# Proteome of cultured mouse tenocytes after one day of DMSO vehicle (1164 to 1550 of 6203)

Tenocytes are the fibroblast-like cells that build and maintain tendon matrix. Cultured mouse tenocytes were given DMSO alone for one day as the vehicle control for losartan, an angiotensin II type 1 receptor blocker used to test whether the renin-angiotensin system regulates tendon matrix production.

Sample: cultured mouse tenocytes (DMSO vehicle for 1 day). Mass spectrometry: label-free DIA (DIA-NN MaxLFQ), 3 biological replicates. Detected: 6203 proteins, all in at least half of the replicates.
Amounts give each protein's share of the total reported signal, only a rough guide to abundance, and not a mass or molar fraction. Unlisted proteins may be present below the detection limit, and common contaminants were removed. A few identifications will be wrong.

Ppp1r12a (Protein phosphatase 1 regulatory subunit 12A): 0.014%; Gulp1 (PTB domain-containing engulfment adapter protein 1): 0.014%; Snx3 (Sorting nexin-3): 0.014%; Gmpr2 (GMP reductase 2): 0.014%; Psmd5 (26S proteasome non-ATPase regulatory subunit 5): 0.014%; Csk (Tyrosine-protein kinase CSK): 0.014%; Rheb (GTP-binding protein Rheb): 0.014%; Cachd1 (VWFA and cache domain-containing protein 1): 0.014%; Epb41l3 (Band 4.1-like protein 3): 0.014%; Tpr (Nucleoprotein TPR): 0.014%; Uap1 (UDP-N-acetylhexosamine pyrophosphorylase): 0.014%; Vcam1 (Vascular cell adhesion protein 1): 0.014%; Nedd8 (Ubiquitin-like protein NEDD8): 0.014%; Poglut1 (Protein O-glucosyltransferase 1): 0.014%; Rcn3 (Reticulocalbin-3): 0.014%; Chmp2b (Charged multivesicular body protein 2b): 0.014%; Top1 (DNA topoisomerase 1): 0.014%; Ndufv1 (NADH dehydrogenase [ubiquinone] flavoprotein 1, mitochondrial): 0.014%; Myo1d (Unconventional myosin-Id): 0.014%; Bag2 (BAG family molecular chaperone regulator 2): 0.014%; Hspg2 (Basement membrane-specific heparan sulfate proteoglycan core protein): 0.014%.
Hspa2 (Heat shock-related 70 kDa protein 2): 0.014%; Psip1 (PC4 and SFRS1-interacting protein): 0.014%; Cul5 (Cullin-5): 0.014%; Mpp1 (55 kDa erythrocyte membrane protein): 0.014%; Fgf2 (Fibroblast growth factor 2): 0.014%; Btf3l4 (Transcription factor BTF3 homolog 4): 0.014%; Dctn1 (Dynactin subunit 1): 0.014%; Gaa (Lysosomal alpha-glucosidase): 0.014%; Kank2 (KN motif and ankyrin repeat domain-containing protein 2): 0.014%; Edc4 (Enhancer of mRNA-decapping protein 4): 0.014%; Wasf2 (Actin-binding protein WASF2): 0.014%; Stmn1 (Stathmin): 0.014%; Emc1 (ER membrane protein complex subunit 1): 0.014%; Ube2l3 (Ubiquitin-conjugating enzyme E2 L3): 0.014%; C1qtnf3 (Complement C1q tumor necrosis factor-related protein 3): 0.014%; Akap12 (A-kinase anchor protein 12): 0.014%; Arpin (Arpin): 0.014%; Pdcl3 (Phosducin-like protein 3): 0.014%; Drg2 (Developmentally-regulated GTP-binding protein 2): 0.014%; Phf5a (PHD finger-like domain-containing protein 5A): 0.014%; Ncam1 (Neural cell adhesion molecule 1): 0.014%.
Pck2 (Phosphoenolpyruvate carboxykinase [GTP], mitochondrial): 0.014%; Lum (Lumican): 0.014%; Phldb2 (Pleckstrin homology-like domain family B member 2): 0.014%; Nop58 (Nucleolar protein 58): 0.014%; Baz2a (Bromodomain adjacent to zinc finger domain protein 2A): 0.014%; Vnn1 (Pantetheinase): 0.013%; Pfn2 (Profilin-2): 0.013%; Capza1 (F-actin-capping protein subunit alpha-1): 0.013%; Dnajc10 (DnaJ homolog subfamily C member 10): 0.013%; Ppp2ca (Serine/threonine-protein phosphatase 2A catalytic subunit alpha isoform): 0.013%; Afdn (Afadin): 0.013%; Ppm1g (Protein phosphatase 1G): 0.013%; Sap18 (Histone deacetylase complex subunit SAP18): 0.013%; Cops7a (COP9 signalosome complex subunit 7a): 0.013%; Xpo5 (Exportin-5): 0.013%; Fbln1 (Fibulin-1): 0.013%; Grem1 (Gremlin-1): 0.013%; Nhp2 (H/ACA ribonucleoprotein complex subunit 2): 0.013%; Crlf1 (Cytokine receptor-like factor 1): 0.013%; Ddx6 (Probable ATP-dependent RNA helicase DDX6): 0.013%; Plpp3 (Phospholipid phosphatase 3): 0.013%.
Oxsr1 (Serine/threonine-protein kinase OSR1): 0.013%; Eif3f (Eukaryotic translation initiation factor 3 subunit F): 0.013%; Ndufaf2 (NADH dehydrogenase [ubiquinone] 1 alpha subcomplex assembly factor 2): 0.013%; Smarcc2 (SWI/SNF complex subunit SMARCC2): 0.013%; Nop2 (28S rRNA (cytosine-C(5))-methyltransferase): 0.013%; Rplp2 (Large ribosomal subunit protein P2): 0.013%; Tbca (Tubulin-specific chaperone A): 0.013%; Tmem214 (Transmembrane protein 214): 0.013%; Atp5me (ATP synthase F(0) complex subunit e, mitochondrial): 0.013%; Wnk1 (Serine/threonine-protein kinase WNK1): 0.013%; Apeh (Acylamino-acid-releasing enzyme): 0.013%; Rcn2 (Reticulocalbin-2): 0.013%; Krr1 (KRR1 small subunit processome component homolog): 0.013%; Sdf2l1 (Stromal cell-derived factor 2-like protein 1): 0.013%; Nptn (Neuroplastin): 0.013%; Map1a (Microtubule-associated protein 1A): 0.013%; Akr1e2 (1,5-anhydro-D-fructose reductase): 0.013%; Ttll12 (Tubulin--tyrosine ligase-like protein 12): 0.013%; Ptpn23 (Tyrosine-protein phosphatase non-receptor type 23): 0.013%; Atp5mf (ATP synthase F(0) complex subunit f, mitochondrial): 0.013%; Prpf40a (Pre-mRNA-processing factor 40 homolog A): 0.013%.
Gsr (Glutathione reductase, mitochondrial): 0.013%; Sfxn1 (Sideroflexin-1): 0.013%; Rab31 (Ras-related protein Rab-31): 0.013%; Cthrc1 (Collagen triple helix repeat-containing protein 1): 0.013%; Vapa (Vesicle-associated membrane protein-associated protein A): 0.013%; Mrps5 (Small ribosomal subunit protein uS5m): 0.013%; Plin3 (Perilipin-3): 0.013%; Usp15 (Ubiquitin carboxyl-terminal hydrolase 15): 0.013%; Ktn1 (Kinectin): 0.013%; Ociad1 (OCIA domain-containing protein 1): 0.013%; Nrdc (Nardilysin): 0.013%; Nae1 (NEDD8-activating enzyme E1 regulatory subunit): 0.013%; Ncstn (Nicastrin): 0.013%; Tnks1bp1 (182 kDa tankyrase-1-binding protein): 0.013%; Cope (Coatomer subunit epsilon): 0.013%; Son (Protein SON): 0.013%; Atad3a (ATPase family AAA domain-containing protein 3A): 0.013%; Slc25a12 (Electrogenic aspartate/glutamate antiporter SLC25A12, mitochondrial): 0.013%; Arpc3 (Actin-related protein 2/3 complex subunit 3): 0.013%; Oga (Protein O-GlcNAcase): 0.013%; Rbm17 (Splicing factor 45): 0.013%.
Smarca5 (SWI/SNF-related matrix-associated actin-dependent regulator of chromatin subfamily A member 5): 0.013%; Carm1 (Histone-arginine methyltransferase CARM1): 0.013%; Nudcd2 (NudC domain-containing protein 2): 0.013%; Pdpn (Podoplanin): 0.013%; Sfxn3 (Sideroflexin-3): 0.013%; Cers2 (Ceramide synthase 2): 0.012%; Pfkp (ATP-dependent 6-phosphofructokinase, platelet type): 0.012%; Prkca (Protein kinase C alpha type): 0.012%; Ecpas (Proteasome adapter and scaffold protein ECM29): 0.012%; Faf1 (FAS-associated factor 1): 0.012%; Cntnap2 (Contactin-associated protein-like 2): 0.012%, found in 2 of 3; Dst (Dystonin): 0.012%; Snw1 (SNW domain-containing protein 1): 0.012%; Srrt (Serrate RNA effector molecule homolog): 0.012%; Mcm5 (DNA replication licensing factor MCM5): 0.012%; Cyp51a1 (Lanosterol 14-alpha demethylase): 0.012%; Sf3a1 (Splicing factor 3A subunit 1): 0.012%; Cops3 (COP9 signalosome complex subunit 3): 0.012%; Golph3 (Golgi phosphoprotein 3): 0.012%; Tbc1d15 (TBC1 domain family member 15): 0.012%; Rab3a (Ras-related protein Rab-3A): 0.012%.
Lclat1 (Lysocardiolipin acyltransferase 1): 0.012%; Ubr4 (E3 ubiquitin-protein ligase UBR4): 0.012%; Wls (Protein wntless homolog): 0.012%; Aimp2 (Aminoacyl tRNA synthase complex-interacting multifunctional protein 2): 0.012%; Pgm3 (Phosphoacetylglucosamine mutase): 0.012%; Snx12 (Sorting nexin-12): 0.012%; Pak1ip1 (p21-activated protein kinase-interacting protein 1): 0.012%; Ifitm2 (Interferon-induced transmembrane protein 2): 0.012%; Blvrb (Flavin reductase (NADPH)): 0.012%; Gtf2i (General transcription factor II-I): 0.012%; Myef2 (Myelin expression factor 2): 0.012%; Prps1 (Ribose-phosphate pyrophosphokinase 1): 0.012%; Fundc2 (FUN14 domain-containing protein 2): 0.012%; Tsn (Translin): 0.012%; Rbms2 (RNA-binding motif, single-stranded-interacting protein 2): 0.012%; Mgp (Matrix Gla protein): 0.012%; Anxa11 (Annexin A11): 0.012%; Aebp1 (Adipocyte enhancer-binding protein 1): 0.012%; Ube3a (Ubiquitin-protein ligase E3A): 0.012%; Fmnl3 (Formin-like protein 3): 0.012%; Zc2hc1a (Zinc finger C2HC domain-containing protein 1A): 0.012%.
Prkar2a (cAMP-dependent protein kinase type II-alpha regulatory subunit): 0.012%; Synpo (Synaptopodin): 0.012%; Mcm7 (DNA replication licensing factor MCM7): 0.012%; Ergic3 (Endoplasmic reticulum-Golgi intermediate compartment protein 3): 0.012%; Arl2 (ADP-ribosylation factor-like protein 2): 0.012%; Eml2 (Echinoderm microtubule-associated protein-like 2): 0.012%; Acot13 (Acyl-coenzyme A thioesterase 13): 0.012%; Gys1 (Glycogen [starch] synthase, muscle): 0.012%; Ak2 (Adenylate kinase 2, mitochondrial): 0.012%; Slk (STE20-like serine/threonine-protein kinase): 0.012%; Fndc3b (Fibronectin type III domain-containing protein 3B): 0.012%; Galnt2 (Polypeptide N-acetylgalactosaminyltransferase 2): 0.012%; Ube2v1 (Ubiquitin-conjugating enzyme E2 variant 1): 0.012%; Cdc16 (Cell division cycle protein 16 homolog): 0.012%; Sacm1l (Phosphatidylinositol-3-phosphatase SAC1): 0.012%; Tpt1 (Translationally-controlled tumor protein): 0.012%; Chmp1a (Charged multivesicular body protein 1a): 0.012%; Myo1b (Unconventional myosin-Ib): 0.012%; Kmt2d (Histone-lysine N-methyltransferase 2D): 0.012%; Ldah (Lipid droplet-associated hydrolase): 0.012%; Ivd (Isovaleryl-CoA dehydrogenase, mitochondrial): 0.012%.
Ostc (Oligosaccharyltransferase complex subunit OSTC): 0.012%; Nid1 (Nidogen-1): 0.012%; Stom (Stomatin): 0.012%; Cnpy2 (Protein canopy homolog 2): 0.012%; Tubb3 (Tubulin beta-3 chain): 0.012%; Ampd2 (AMP deaminase 2): 0.012%; Ampd3 (AMP deaminase 3): 0.012%; Lnpep (Leucyl-cystinyl aminopeptidase): 0.012%; Lonp1 (Lon protease homolog, mitochondrial): 0.012%; Ppp4c (Serine/threonine-protein phosphatase 4 catalytic subunit): 0.012%; Pgrmc1 (Membrane-associated progesterone receptor component 1): 0.012%; Chmp3 (Charged multivesicular body protein 3): 0.012%; Rbm3 (RNA-binding protein 3): 0.012%; Dclk1 (Serine/threonine-protein kinase DCLK1): 0.012%; Lmf1 (Lipase maturation factor 1): 0.012%; Atp6v1e1 (V-type proton ATPase subunit E 1): 0.012%; Iars2 (Isoleucine--tRNA ligase, mitochondrial): 0.012%; Map2k3 (Dual specificity mitogen-activated protein kinase kinase 3): 0.012%; Prelp (Prolargin): 0.012%; Pin4 (Peptidyl-prolyl cis-trans isomerase NIMA-interacting 4): 0.012%; Src (Proto-oncogene tyrosine-protein kinase Src): 0.012%.
Uba3 (NEDD8-activating enzyme E1 catalytic subunit): 0.012%; Pabpn1 (Polyadenylate-binding protein 2): 0.012%; Dnajc7 (DnaJ homolog subfamily C member 7): 0.012%; Mlkl (Mixed lineage kinase domain-like protein): 0.012%; Map1s (Microtubule-associated protein 1S): 0.011%; Arhgdib (Rho GDP-dissociation inhibitor 2): 0.011%; Ltbp1 (Latent-transforming growth factor beta-binding protein 1): 0.011%; Sdc4 (Syndecan-4): 0.011%; Ddx18 (ATP-dependent RNA helicase DDX18): 0.011%; Tial1 (Nucleolysin TIAR): 0.011%; Blmh (Bleomycin hydrolase): 0.011%; Mki67 (Proliferation marker protein Ki-67): 0.011%; Atp2b1 (Plasma membrane calcium-transporting ATPase 1): 0.011%; Mtch1 (Mitochondrial carrier homolog 1): 0.011%; Actr10 (Actin-related protein 10): 0.011%; Acbd3 (Golgi resident protein GCP60): 0.011%; Pfas (Phosphoribosylformylglycinamidine synthase): 0.011%; Igfbp7 (Insulin-like growth factor-binding protein 7): 0.011%; Prrc2c (Protein PRRC2C): 0.011%; Rdh11 (Retinol dehydrogenase 11): 0.011%; Ipo9 (Importin-9): 0.011%.
Hip1 (Huntingtin-interacting protein 1): 0.011%; Dhfr (Dihydrofolate reductase): 0.011%; Utp14a (U3 small nucleolar RNA-associated protein 14 homolog A): 0.011%; Txndc17 (Thioredoxin domain-containing protein 17): 0.011%; Smc1a (Structural maintenance of chromosomes protein 1A): 0.011%; Fhl3 (Four and a half LIM domains protein 3): 0.011%; Srsf5 (Serine/arginine-rich splicing factor 5): 0.011%; Emc2 (ER membrane protein complex subunit 2): 0.011%; Sun2 (SUN domain-containing protein 2): 0.011%; Postn (Periostin): 0.011%; Slc35b2 (Adenosine 3'-phospho 5'-phosphosulfate transporter 1): 0.011%; Necap1 (Adaptin ear-binding coat-associated protein 1): 0.011%; Rps29 (Small ribosomal subunit protein uS14): 0.011%; Ube2d3 (Ubiquitin-conjugating enzyme E2 D3): 0.011%; Nsdhl (Sterol-4-alpha-carboxylate 3-dehydrogenase, decarboxylating): 0.011%; Parp1 (Poly [ADP-ribose] polymerase 1): 0.011%; Dab2 (Disabled homolog 2): 0.011%; Pycr2 (Pyrroline-5-carboxylate reductase 2): 0.011%; Snx1 (Sorting nexin-1): 0.011%; Cops4 (COP9 signalosome complex subunit 4): 0.011%; Chmp2a (Charged multivesicular body protein 2a): 0.011%.
Nxn (Nucleoredoxin): 0.011%; Numa1 (Nuclear mitotic apparatus protein 1): 0.011%; Usp47 (Ubiquitin carboxyl-terminal hydrolase 47): 0.011%; Bpnt1 (3'(2'),5'-bisphosphate nucleotidase 1): 0.011%; Psmb2 (Proteasome subunit beta type-2): 0.011%; Smchd1 (Structural maintenance of chromosomes flexible hinge domain-containing protein 1): 0.011%; Ap1b1 (AP-1 complex subunit beta-1): 0.011%; Tomm34 (Mitochondrial import receptor subunit TOM34): 0.011%; Abcd3 (ATP-binding cassette sub-family D member 3): 0.011%; Mtarc2 (Mitochondrial amidoxime reducing component 2): 0.011%; Uba6 (Ubiquitin-like modifier-activating enzyme 6): 0.011%; Nudt5 (ADP-sugar pyrophosphatase): 0.011%; Prkaa1 (5'-AMP-activated protein kinase catalytic subunit alpha-1): 0.011%; Csad (Cysteine sulfinic acid decarboxylase): 0.011%; Ppp1r18 (Phostensin): 0.011%; Ptpn1 (Tyrosine-protein phosphatase non-receptor type 1): 0.011%; Ero1a (ERO1-like protein alpha): 0.011%; Get3 (ATPase GET3): 0.011%; Adsl (Adenylosuccinate lyase): 0.011%; Soat1 (Sterol O-acyltransferase 1): 0.011%; Psmb3 (Proteasome subunit beta type-3): 0.011%.
Gpx4 (Phospholipid hydroperoxide glutathione peroxidase GPX4): 0.011%; Alg5 (Dolichyl-phosphate beta-glucosyltransferase): 0.011%; Enah (Protein enabled homolog): 0.011%; Pls1 (Plastin-1): 0.011%; Dkc1 (H/ACA ribonucleoprotein complex subunit DKC1): 0.011%; Eea1 (Early endosome antigen 1): 0.011%; Wwp1 (NEDD4-like E3 ubiquitin-protein ligase WWP1): 0.011%; Tm9sf2 (Transmembrane 9 superfamily member 2): 0.011%; Sf3a3 (Splicing factor 3A subunit 3): 0.011%; Golga2 (Golgin subfamily A member 2): 0.011%; Ebna1bp2 (Probable rRNA-processing protein EBP2): 0.011%; Stxbp1 (Syntaxin-binding protein 1): 0.011%; Rnmt (mRNA cap guanine-N(7) methyltransferase): 0.011%; Gps1 (COP9 signalosome complex subunit 1): 0.011%; Ckap5 (Cytoskeleton-associated protein 5): 0.011%; Cul4b (Cullin-4B): 0.011%; Clpx (ATP-dependent clpX-like chaperone, mitochondrial): 0.011%; Sh3glb1 (Endophilin-B1): 0.011%; Thumpd1 (THUMP domain-containing protein 1): 0.011%; Uchl5 (Ubiquitin carboxyl-terminal hydrolase isozyme L5): 0.011%; Plekho2 (Pleckstrin homology domain-containing family O member 2): 0.011%.
Vac14 (Protein VAC14 homolog): 0.011%; Nup214 (Nuclear pore complex protein Nup214): 0.011%; Pgam5 (Serine/threonine-protein phosphatase PGAM5, mitochondrial): 0.011%; Akt1 (RAC-alpha serine/threonine-protein kinase): 0.011%; Cul1 (Cullin-1): 0.011%; Ugt1a7 (UDP-glucuronosyltransferase 1A7): 0.011%; Ppp1r21 (Protein phosphatase 1 regulatory subunit 21): 0.011%; Tomm40 (Mitochondrial import receptor subunit TOM40 homolog): 0.011%; Rrm1 (Ribonucleoside-diphosphate reductase large subunit): 0.01%; Rbm39 (RNA-binding protein 39): 0.01%; Ogt (UDP-N-acetylglucosamine--peptide N-acetylglucosaminyltransferase 110 kDa subunit): 0.01%; Ddx42 (ATP-dependent RNA helicase DDX42): 0.01%; Mat2b (Methionine adenosyltransferase 2 subunit beta): 0.01%; Vps4b (Vacuolar protein sorting-associated protein 4B): 0.01%; Apool (MICOS complex subunit Mic27): 0.01%; Rab5b (Ras-related protein Rab-5B): 0.01%; Dock7 (Dedicator of cytokinesis protein 7): 0.01%; Rad50 (DNA repair protein RAD50): 0.01%; Ap2s1 (AP-2 complex subunit sigma): 0.01%; Mapk14 (Mitogen-activated protein kinase 14): 0.01%; Eml1 (Echinoderm microtubule-associated protein-like 1): 0.01%.
Mmp14 (Matrix metalloproteinase-14): 0.01%; Dok1 (Docking protein 1): 0.01%; Epdr1 (Mammalian ependymin-related protein 1): 0.01%; Phldb1 (Pleckstrin homology-like domain family B member 1): 0.01%; Psme1 (Proteasome activator complex subunit 1): 0.01%; Nexn (Nexilin): 0.01%; Sqstm1 (Sequestosome-1): 0.01%; Dhrs7 (Dehydrogenase/reductase SDR family member 7): 0.01%; Acaca (Acetyl-CoA carboxylase 1): 0.01%; Prkag1 (5'-AMP-activated protein kinase subunit gamma-1): 0.01%; Cul2 (Cullin-2): 0.01%; Safb2 (Scaffold attachment factor B2): 0.01%; Fam3c (Protein FAM3C): 0.01%; Ndufa9 (NADH dehydrogenase [ubiquinone] 1 alpha subcomplex subunit 9, mitochondrial): 0.01%; Hgs (Hepatocyte growth factor-regulated tyrosine kinase substrate): 0.01%; Bcat2 (Branched-chain-amino-acid aminotransferase, mitochondrial): 0.01%; Gprc5a (Retinoic acid-induced protein 3): 0.01%; Ist1 (IST1 homolog): 0.01%; Esyt1 (Extended synaptotagmin-1): 0.01%; Ufd1 (Ubiquitin recognition factor in ER-associated degradation protein 1): 0.01%; Ap1m1 (AP-1 complex subunit mu-1): 0.01%.
Stt3b (Dolichyl-diphosphooligosaccharide--protein glycosyltransferase subunit STT3B): 0.01%; Spag9 (C-Jun-amino-terminal kinase-interacting protein 4): 0.01%; Rpa1 (Replication protein A 70 kDa DNA-binding subunit): 0.01%; Far1 (Fatty acyl-CoA reductase 1): 0.01%; Gpc1 (Glypican-1): 0.01%; Plxnb2 (Plexin-B2): 0.01%; Actl6a (Actin-like protein 6A): 0.01%; F10 (Coagulation factor X): 0.01%; Rps6ka3 (Ribosomal protein S6 kinase alpha-3): 0.01%; Emd (Emerin): 0.01%; Hexb (Beta-hexosaminidase subunit beta): 0.01%; Dcaf8 (DDB1- and CUL4-associated factor 8): 0.01%; Lactb2 (Endoribonuclease LACTB2): 0.01%; Septin5 (Septin-5): 0.01%; Fbn1 (Fibrillin-1): 0.01%; Acin1 (Apoptotic chromatin condensation inducer in the nucleus): 0.01%; Cdc42bpb (Serine/threonine-protein kinase MRCK beta): 0.01%; Pnn (Pinin): 0.01%; Afg3l2 (Mitochondrial inner membrane m-AAA protease component AFG3L2): 0.01%; Arhgef2 (Rho guanine nucleotide exchange factor 2): 0.01%; Plpp1 (Phospholipid phosphatase 1): 0.01%.
Pole3 (DNA polymerase epsilon subunit 3): 0.01%; Cstb (Cystatin-B): 0.01%; Ptpn11 (Tyrosine-protein phosphatase non-receptor type 11): 0.01%; Ap3d1 (AP-3 complex subunit delta-1): 0.01%; Alcam (CD166 antigen): 0.01%; Golim4 (Golgi integral membrane protein 4): 0.01%; Pum1 (Pumilio homolog 1): 0.01%; Top2a (DNA topoisomerase 2-alpha): 0.01%; Arfgap2 (ADP-ribosylation factor GTPase-activating protein 2): 0.01%; Timm44 (Mitochondrial import inner membrane translocase subunit TIM44): 0.01%; Pi4ka (Phosphatidylinositol 4-kinase alpha): 0.01%; Map6 (Microtubule-associated protein 6): 0.01%; Vamp3 (Vesicle-associated membrane protein 3): 0.01%; Snx7 (Sorting nexin-7): 0.01%; Ufl1 (E3 UFM1-protein ligase 1): 0.01%; Trappc3 (Trafficking protein particle complex subunit 3): 0.0099%; Ndufs4 (NADH dehydrogenase [ubiquinone] iron-sulfur protein 4, mitochondrial): 0.0099%; Ltbp2 (Latent-transforming growth factor beta-binding protein 2): 0.0099%; Strn3 (Striatin-3): 0.0099%; Ccdc6 (Coiled-coil domain-containing protein 6): 0.0099%; Zranb2 (Zinc finger Ran-binding domain-containing protein 2): 0.0099%.
Txlna (Alpha-taxilin): 0.0099%; Fip1l1 (Pre-mRNA 3'-end-processing factor FIP1): 0.0099%; Pcyox1 (Prenylcysteine oxidase 1): 0.0099%; Ccdc47 (PAT complex subunit CCDC47): 0.0099%; Afap1 (Actin filament-associated protein 1): 0.0098%; Atp6v1c1 (V-type proton ATPase subunit C 1): 0.0098%; Rbm25 (RNA-binding protein 25): 0.0098%; Cul3 (Cullin-3): 0.0098%; Flot2 (Flotillin-2): 0.0098%; Smc4 (Structural maintenance of chromosomes protein 4): 0.0098%; Loxl3 (Lysyl oxidase homolog 3): 0.0098%; Ndufb11 (NADH dehydrogenase [ubiquinone] 1 beta subcomplex subunit 11, mitochondrial): 0.0098%; Ufm1 (Ubiquitin-fold modifier 1): 0.0098%; Arglu1 (Arginine and glutamate-rich protein 1): 0.0098%; Nucb1 (Nucleobindin-1): 0.0098%; Czib (CXXC motif containing zinc binding protein): 0.0098%; Dnajb1 (DnaJ homolog subfamily B member 1): 0.0098%; Pes1 (Pescadillo homolog): 0.0098%; Tsfm (Elongation factor Ts, mitochondrial): 0.0098%; Sqor (Sulfide:quinone oxidoreductase, mitochondrial): 0.0098%; Akr1b7 (Aldo-keto reductase family 1 member B7): 0.0098%.
Gmppa (Mannose-1-phosphate guanylyltransferase regulatory subunit alpha): 0.0097%; Srrm2 (Serine/arginine repetitive matrix protein 2): 0.0097%; Ppp2r5e (Serine/threonine-protein phosphatase 2A 56 kDa regulatory subunit epsilon isoform): 0.0097%; Stub1 (E3 ubiquitin-protein ligase CHIP): 0.0097%; Golga3 (Golgin subfamily A member 3): 0.0097%; Sel1l (Protein sel-1 homolog 1): 0.0097%; Rab3b (Ras-related protein Rab-3B): 0.0097%; Nudcd3 (NudC domain-containing protein 3): 0.0097%; Dnajb4 (DnaJ homolog subfamily B member 4): 0.0097%.